**SCO3052 (UDP-glucose 6-dehydrogenase) in Streptomyces coelicolor**

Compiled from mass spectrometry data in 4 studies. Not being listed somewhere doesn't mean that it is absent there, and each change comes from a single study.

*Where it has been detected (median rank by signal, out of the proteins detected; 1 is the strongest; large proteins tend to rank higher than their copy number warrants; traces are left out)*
  cultured cells: rank 750 of 1900 (4 studies, 640 to 1300)

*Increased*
  strain 2H1A vs wild type — Streptomyces coelicolor colonies grown on SFM agar — 1.6x (n=3)
  strain 2H1I vs wild type — Streptomyces coelicolor colonies grown on SFM agar — 1.7x (n=3)
  strain 8H1B vs wild type — Streptomyces coelicolor colonies grown on SFM agar — 1.7x (n=3)
  strain 9H1A vs wild type — Streptomyces coelicolor colonies grown on SFM agar — 1.6x (n=3)